## L2HGDH L-2-hydroxyglutarate dehydrogenase, mitochondrial, Bos taurus

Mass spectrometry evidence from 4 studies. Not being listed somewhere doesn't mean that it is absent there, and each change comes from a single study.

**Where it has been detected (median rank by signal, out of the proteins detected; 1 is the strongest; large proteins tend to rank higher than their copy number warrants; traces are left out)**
* kidney: no. 790 of 5200 (1 study)
* sperm: no. 880 of 2500 (1 study)

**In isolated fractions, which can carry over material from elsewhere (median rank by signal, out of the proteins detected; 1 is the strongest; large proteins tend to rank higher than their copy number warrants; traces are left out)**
* heart, mitochondria: no. 360 of 3500 (1 study)

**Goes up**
* conventional differentiation medium vs undifferentiated myoblasts in myoblast medium, in primary bovine myoblast lines derived from skeletal muscle and expanded in culture: 1.9× (n=2)